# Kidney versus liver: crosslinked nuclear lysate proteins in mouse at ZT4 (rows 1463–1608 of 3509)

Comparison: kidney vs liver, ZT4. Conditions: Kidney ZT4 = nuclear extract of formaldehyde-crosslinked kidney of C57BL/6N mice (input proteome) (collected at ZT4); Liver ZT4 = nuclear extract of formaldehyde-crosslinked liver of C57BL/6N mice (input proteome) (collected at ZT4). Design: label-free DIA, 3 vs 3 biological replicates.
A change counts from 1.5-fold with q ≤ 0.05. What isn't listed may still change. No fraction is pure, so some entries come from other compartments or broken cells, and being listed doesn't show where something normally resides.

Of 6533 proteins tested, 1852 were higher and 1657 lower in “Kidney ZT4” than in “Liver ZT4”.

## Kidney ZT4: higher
• Prelp – Prolargin [Q9JK53]	3.1x, 3/3 agree, q=0.002
• Rps6ka3 – Ribosomal protein S6 kinase alpha-3 [P18654]	3.1x, 3/3 agree, q=0.0003
• Clu – Clusterin [Q06890]	3.1x, 3/3 agree, q=0.0004
• Eipr1 – EARP and GARP complex-interacting protein 1 [Q8K0G5]	3.1x, 3/3 agree, q=9e-05
• Sigirr – Single Ig IL-1-related receptor [Q9JLZ8]	3.1x, 3/3 agree, q=6e-05
• Plcd1 – 1-phosphatidylinositol 4,5-bisphosphate phosphodiesterase delta-1 [Q8R3B1]	3.1x, 3/3 agree, q=0.0007
• Rpgr – X-linked retinitis pigmentosa GTPase regulator [Q9R0X5]	3.1x, 3/3 agree, q=6e-05
• Uaca – Uveal autoantigen with coiled-coil domains and ankyrin repeats [Q8CGB3]	3.1x, 3/3 agree, q=0.0001
• Rbbp9 – Serine hydrolase RBBP9 [O88851]	3.1x, 3/3 agree, q=6e-05
• Tmed2 – Transmembrane emp24 domain-containing protein 2 [Q9R0Q3]	3.1x, 3/3 agree, q=0.0005
• Ralb – Ras-related protein Ral-B [Q9JIW9]	3.1x, 3/3 agree, q=0.001
• Samd9l – Sterile alpha motif domain-containing protein 9-like [Q69Z37]	3.1x, 3/3 agree, q=0.001
• Serpinh1 – Serpin H1 [P19324]	3.1x, 3/3 agree, q=5e-05
• Rad23a – UV excision repair protein RAD23 homolog A [P54726]	3.1x, 3/3 agree, q=0.0003
• Yap1 – Transcriptional coactivator YAP1 [P46938]	3.1x, 3/3 agree, q=0.002
• Ndufb1 – NADH dehydrogenase [ubiquinone] 1 beta subcomplex subunit 1 [P0DN34]	3.1x, 3/3 agree, q=0.0002
• Gk – Glycerol kinase [Q64516]	3.1x, 3/3 agree, q=4e-05
• Ank2 – Ankyrin-2 [Q8C8R3]	3.1x, 3/3 agree, q=0.001
• Cygb – Cytoglobin [Q9CX80]	3.1x, 3/3 agree, q=0.0001
• Nsfl1c – NSFL1 cofactor p47 [Q9CZ44]	3.1x, 3/3 agree, q=0.0001
• Tbc1d14 – TBC1 domain family member 14 [Q8CGA2]	3x, 3/3 agree, q=0.007
• Rwdd1 – RWD domain-containing protein 1 [Q9CQK7]	3x, 3/3 agree, q=0.0004
• Capns1 – Calpain small subunit 1 [O88456]	3x, 3/3 agree, q=0.0001
• Hba – Hemoglobin subunit alpha [P01942]	3x, 3/3 agree, q=0.0001
• Anxa1 – Annexin A1 [P10107]	3x, 3/3 agree, q=6e-05
• Serpinb1a – Leukocyte elastase inhibitor A [Q9D154]	3x, 3/3 agree, q=0.0005
• Homer3 – Homer protein homolog 3 [Q99JP6]	3x, 3/3 agree, q=0.0003
• Cd74 – H-2 class II histocompatibility antigen gamma chain [P04441]	3x, 3/3 agree, q=0.007
• Acot2 – Acyl-coenzyme A thioesterase 2, mitochondrial [Q9QYR9]	3x, 3/3 agree, q=0.0001
• Arhgap32 – Rho GTPase-activating protein 32 [Q811P8]	3x, 3/3 agree, q=0.008
• Ces1c – Carboxylesterase 1C [P23953]	3x, 3/3 agree, q=0.0001
• Lama4 – Laminin subunit alpha-4 [P97927]	3x, 3/3 agree, q=0.001
• Col6a2 – Collagen alpha-2(VI) chain [Q02788]	3x, 3/3 agree, q=0.0004
• Ykt6 – Synaptobrevin homolog YKT6 [Q9CQW1]	3x, 3/3 agree, q=0.0009
• Tpp1 – Tripeptidyl-peptidase 1 [O89023]	3x, 3/3 agree, q=0.0002
• Lyrm4 – LYR motif-containing protein 4 [Q8K215]	3x, 3/3 agree, q=0.0001
• Dpysl3 – Dihydropyrimidinase-related protein 3 [Q62188]	3x, 3/3 agree, q=0.002
• Mdp1 – Magnesium-dependent phosphatase 1 [Q9D967]	3x, 3/3 agree, q=0.0006
• Bpgm – Bisphosphoglycerate mutase [P15327]	3x, 3/3 agree, q=5e-05
• Kctd12 – BTB/POZ domain-containing protein KCTD12 [Q6WVG3]	3x, 3/3 agree, q=0.0002
• Sod2 – Superoxide dismutase [Mn], mitochondrial [P09671]	3x, 3/3 agree, q=0.0001
• Mdm1 – Nuclear protein MDM1 [Q9D067]	3x, 3/3 agree, q=0.0005
• Fn3krp – Ketosamine-3-kinase [Q8K274]	3x, 3/3 agree, q=5e-05
• Ndufaf5 – Arginine-hydroxylase NDUFAF5, mitochondrial [A2APY7]	3x, 3/3 agree, q=0.0002
• Dynll1 – Dynein light chain 1, cytoplasmic [P63168]	3x, 3/3 agree, q=3e-05
• Pkp4 – Plakophilin-4 [Q68FH0]	3x, 3/3 agree, q=9e-05
• Dctn6 – Dynactin subunit 6 [Q9WUB4]	3x, 3/3 agree, q=0.0002
• Coq10b – Coenzyme Q-binding protein COQ10 homolog B, mitochondrial [Q3THF9]	3x, 3/3 agree, q=0.0004
• Isoc2a – Isochorismatase domain-containing protein 2A [P85094]	2.9x, 3/3 agree, q=4e-05
• Tomm22 – Mitochondrial import receptor subunit TOM22 homolog [Q9CPQ3]	2.9x, 3/3 agree, q=0.003
• Abi1 – Abl interactor 1 [Q8CBW3]	2.9x, 3/3 agree, q=2e-05
• Acp6 – Lysophosphatidic acid phosphatase type 6 [Q8BP40]	2.9x, 3/3 agree, q=8e-05
• Pxn – Paxillin [Q8VI36]	2.9x, 3/3 agree, q=3e-05
• Tpt1 – Translationally-controlled tumor protein [P63028]	2.9x, 3/3 agree, q=5e-05
• Ugt1a7 – UDP-glucuronosyltransferase 1A7 [Q6ZQM8]	2.9x, 3/3 agree, q=0.01
• Slc22a2 – Solute carrier family 22 member 2 [O70577]	2.9x, 3/3 agree, q=0.0004
• G6pdx – Glucose-6-phosphate 1-dehydrogenase X [Q00612]	2.9x, 3/3 agree, q=0.0002
• Trappc2l – Trafficking protein particle complex subunit 2-like protein [Q9JME7]	2.9x, 3/3 agree, q=0.003
• Cox6a1 – Cytochrome c oxidase subunit 6A1, mitochondrial [P43024]	2.9x, 3/3 agree, q=0.0004
• Col6a1 – Collagen alpha-1(VI) chain [Q04857]	2.9x, 3/3 agree, q=0.0004
• Mcrip2 – MAPK regulated corepressor interacting protein 2 [Q9CQB2]	2.9x, 3/3 agree, q=0.001
• Ndufa13 – NADH dehydrogenase [ubiquinone] 1 alpha subcomplex subunit 13 [Q9ERS2]	2.9x, 3/3 agree, q=0.001
• Sh3pxd2a – SH3 and PX domain-containing protein 2A [O89032]	2.9x, 2/2 agree, q=0.004
• Acot11 – Acyl-coenzyme A thioesterase 11 [Q8VHQ9]	2.9x, 3/3 agree, q=0.03
• Thnsl2 – Threonine synthase-like 2 [Q80W22]	2.9x, 3/3 agree, q=0.001
• Enpep – Glutamyl aminopeptidase [P16406]	2.9x, 3/3 agree, q=9e-05
• Cux1 – Homeobox protein cut-like 1 [P53564]	2.9x, 3/3 agree, q=7e-05
• Pde6d – Retinal rod rhodopsin-sensitive cGMP 3',5'-cyclic phosphodiesterase subunit delta [O55057]	2.9x, 3/3 agree, q=0.002
• Cibar1 – CBY1-interacting BAR domain-containing protein 1 [Q8BP22]	2.9x, 3/3 agree, q=0.02
• Usp30 – Ubiquitin carboxyl-terminal hydrolase 30 [Q3UN04]	2.9x, 2/2 agree, q=0.004
• Slc27a1 – Long-chain fatty acid transport protein 1 [Q60714]	2.9x, 3/3 agree, q=0.01
• Mettl15 – 12S rRNA N(4)-cytidine methyltransferase METTL15 [Q9DCL4]	2.9x, 3/3 agree, q=0.003
• Isca1 – Iron-sulfur cluster assembly 1 homolog, mitochondrial [Q9D924]	2.9x, 3/3 agree, q=0.001

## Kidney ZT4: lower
• Ppip5k2 – Inositol hexakisphosphate and diphosphoinositol-pentakisphosphate kinase 2 [Q6ZQB6]	2.7x, 3/3 agree, q=0.0004
• Mblac2 – Acyl-coenzyme A thioesterase MBLAC2 [Q8BL86]	2.7x, 3/3 agree, q=0.0009
• Rpl8 – Large ribosomal subunit protein uL2 [P62918]	2.7x, 3/3 agree, q=0.001
• Sec23a – Protein transport protein Sec23A [Q01405]	2.7x, 3/3 agree, q=0.0009
• Rrp8 – Ribosomal RNA-processing protein 8 [Q9DB85]	2.7x, 2/2 agree, q=0.01
• Gbp6 – Guanylate-binding protein 6 [A0A0G2JDV3]	2.7x, 3/3 agree, q=0.0003
• Rps8 – Small ribosomal subunit protein eS8 [P62242]	2.7x, 3/3 agree, q=0.002
• Pde3a – cGMP-inhibited 3',5'-cyclic phosphodiesterase 3A [Q9Z0X4]	2.7x, 2/2 agree, q=0.001
• Mid1ip1 – Mid1-interacting protein 1 [Q9CQ20]	2.7x, 3/3 agree, q=0.0005
• Rasa3 – Ras GTPase-activating protein 3 [Q60790]	2.7x, 2/2 agree, q=0.005
• Ugp2 – UTP--glucose-1-phosphate uridylyltransferase [Q91ZJ5]	2.7x, 3/3 agree, q=0.0001
• Fbxo3 – F-box only protein 3 [Q9DC63]	2.7x, 2/2 agree, q=0.004
• Ppil2 – RING-type E3 ubiquitin-protein ligase PPIL2 [Q9D787]	2.7x, 3/3 agree, q=0.0006
• Rab32 – Ras-related protein Rab-32 [Q9CZE3]	2.7x, 3/3 agree, q=0.002
• Eif2ak2 – Interferon-induced, double-stranded RNA-activated protein kinase [Q03963]	2.7x, 3/3 agree, q=5e-05
• Pa2g4 – Proliferation-associated protein 2G4 [P50580]	2.7x, 3/3 agree, q=3e-05
• Gtf3c3 – General transcription factor IIIC, polypeptide 3 [Q3TMP1]	2.7x, 2/2 agree, q=0.005
• Rpl24 – Large ribosomal subunit protein eL24 [Q8BP67]	2.7x, 3/3 agree, q=0.0005
• Ufsp2 – Ufm1-specific protease 2 [Q99K23]	2.7x, 3/3 agree, q=0.001
• Cntrl – Centriolin [A2AL36]	2.7x, 3/3 agree, q=0.001
• Nipsnap3b – Protein NipSnap homolog 3B [Q9CQE1]	2.7x, 3/3 agree, q=0.001
• Nek1 – Serine/threonine-protein kinase Nek1 [P51954]	2.7x, 3/3 agree, q=0.04
• Ctif – CBP80/20-dependent translation initiation factor [Q6PEE2]	2.7x, 3/3 agree, q=0.0001
• Tex2 – Testis-expressed protein 2 [Q6ZPJ0]	2.7x, 3/3 agree, q=0.001
• Evi5 – Ecotropic viral integration site 5 protein [P97366]	2.7x, 3/3 agree, q=0.0009
• Sephs2 – Selenide, water dikinase 2 [P97364]	2.7x, 3/3 agree, q=5e-05
• Rplp0 – Large ribosomal subunit protein uL10 [P14869]	2.6x, 3/3 agree, q=0.0001
• Arfgap2 – ADP-ribosylation factor GTPase-activating protein 2 [Q99K28]	2.6x, 3/3 agree, q=7e-05
• Nadk2 – NAD kinase 2, mitochondrial [Q8C5H8]	2.6x, 3/3 agree, q=5e-05
• Tmem135 – Transmembrane protein 135 [Q9CYV5]	2.6x, 3/3 agree, q=0.005
• Rpl13 – Large ribosomal subunit protein eL13 [P47963]	2.6x, 3/3 agree, q=0.001
• Nipsnap1 – Protein NipSnap homolog 1 [O55125]	2.6x, 3/3 agree, q=4e-05
• Atad3a – ATPase family AAA domain-containing protein 3A [Q925I1]	2.6x, 3/3 agree, q=5e-05
• Cpne3 – Copine-3 [Q8BT60]	2.6x, 3/3 agree, q=0.0009
• Card6 – Caspase recruitment domain family, member 6 [E9PWH2]	2.6x, 2/2 agree, q=0.02
• Tmem214 – Transmembrane protein 214 [Q8BM55]	2.6x, 3/3 agree, q=0.002
• Stard10 – START domain-containing protein 10 [Q9JMD3]	2.6x, 3/3 agree, q=0.0001
• Scaf1 – Splicing factor, arginine/serine-rich 19 [Q5U4C3]	2.6x, 3/3 agree, q=0.0007
• Saraf – Store-operated calcium entry-associated regulatory factor [Q8R3Q0]	2.6x, 3/3 agree, q=0.0005
• Rpl22 – Large ribosomal subunit protein eL22 [P67984]	2.6x, 3/3 agree, q=0.0002
• Rpn2 – Dolichyl-diphosphooligosaccharide--protein glycosyltransferase subunit 2 [Q9DBG6]	2.6x, 3/3 agree, q=0.0001
• Qprt – Nicotinate-nucleotide pyrophosphorylase [carboxylating] [Q91X91]	2.6x, 3/3 agree, q=0.0001
• Ddrgk1 – DDRGK domain-containing protein 1 [Q80WW9]	2.6x, 3/3 agree, q=0.001
• Ptrh2 – Peptidyl-tRNA hydrolase 2, mitochondrial [Q8R2Y8]	2.6x, 3/3 agree, q=0.0002
• Rps11 – Small ribosomal subunit protein uS17 [P62281]	2.6x, 3/3 agree, q=0.003
• Ephx2 – Bifunctional epoxide hydrolase 2 [P34914]	2.6x, 3/3 agree, q=0.0003
• Hycc1 – Hyccin [Q6P9N1]	2.6x, 2/2 agree, q=0.004
• Acsm5 – Acyl-coenzyme A synthetase ACSM5, mitochondrial [Q8BGA8]	2.6x, 3/3 agree, q=3e-05
• Polr1e – DNA-directed RNA polymerase I subunit RPA49 [Q8K202]	2.6x, 2/2 agree, q=0.03
• Ddx47 – Probable ATP-dependent RNA helicase DDX47 [Q9CWX9]	2.6x, 3/3 agree, q=0.0009
• Gcn1 – Stalled ribosome sensor GCN1 [E9PVA8]	2.6x, 3/3 agree, q=0.003
• Mcm6 – DNA replication licensing factor MCM6 [P97311]	2.6x, 3/3 agree, q=0.006
• Miga2 – Mitoguardin 2 [Q8BK03]	2.6x, 3/3 agree, q=0.0008
• Nrbp1 – Nuclear receptor-binding protein [Q99J45]	2.6x, 3/3 agree, q=0.03
• Insr – Insulin receptor [P15208]	2.6x, 3/3 agree, q=0.0004
• Pja1 – E3 ubiquitin-protein ligase Praja-1 [O55176]	2.6x, 3/3 agree, q=0.001
• Rigi – Antiviral innate immune response receptor RIG-I [Q6Q899]	2.6x, 3/3 agree, q=0.0002
• Pex6 – Peroxisomal ATPase PEX6 [Q99LC9]	2.6x, 3/3 agree, q=0.005
• Vav1 – Proto-oncogene vav [P27870]	2.6x, 2/2 agree, q=0.005
• Stat1 – Signal transducer and activator of transcription 1 [P42225]	2.6x, 3/3 agree, q=0.0004
• Mtus1 – Microtubule-associated tumor suppressor 1 homolog [Q5HZI1]	2.6x, 3/3 agree, q=0.0001
• Prkd2 – Serine/threonine-protein kinase D2 [Q8BZ03]	2.6x, 3/3 agree, q=0.003
• Stat5b – Signal transducer and activator of transcription 5B [P42232]	2.6x, 3/3 agree, q=0.002
• Naa16 – N-alpha-acetyltransferase 16, NatA auxiliary subunit [Q9DBB4]	2.6x, 3/3 agree, q=0.005
• Aldh8a1 – 2-aminomuconic semialdehyde dehydrogenase [Q8BH00]	2.6x, 3/3 agree, q=7e-05
• Atp7b – Copper-transporting ATPase 2 [Q64446]	2.6x, 3/3 agree, q=0.0003
• Vapa – Vesicle-associated membrane protein-associated protein A [Q9WV55]	2.6x, 3/3 agree, q=0.0005
• Tbc1d2b – TBC1 domain family member 2B [Q3U0J8]	2.6x, 3/3 agree, q=0.001
• Atic – Bifunctional purine biosynthesis protein ATIC [Q9CWJ9]	2.6x, 3/3 agree, q=0.0002
• Ints11 – Integrator complex subunit 11 [Q9CWS4]	2.6x, 3/3 agree, q=0.008
• Rpl27a – Large ribosomal subunit protein uL15 [P14115]	2.6x, 3/3 agree, q=0.001
• Stk11ip – Serine/threonine-protein kinase 11-interacting protein [Q3TAA7]	2.5x, 2/2 agree, q=0.002
• Fmo3 – Flavin-containing monooxygenase 3 [P97501]	2.5x, 3/3 agree, q=0.001